# BT_2152, Acetyltransferase in Bacteroides thetaiotaomicron [Q8A5T6]

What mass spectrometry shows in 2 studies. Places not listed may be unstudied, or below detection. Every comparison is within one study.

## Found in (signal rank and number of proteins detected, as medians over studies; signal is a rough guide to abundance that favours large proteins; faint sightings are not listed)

- cultured cells | rank 1100 of 2000 (1 study)
- cultured cells (Bacteroides thetaiotaomicron with Agathobacter rectalis) | rank 1200 of 2000 (1 study)

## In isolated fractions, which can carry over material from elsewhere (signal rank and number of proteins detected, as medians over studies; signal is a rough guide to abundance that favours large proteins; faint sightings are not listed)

- cultured cells, membranes | rank 750 of 3200 (1 study)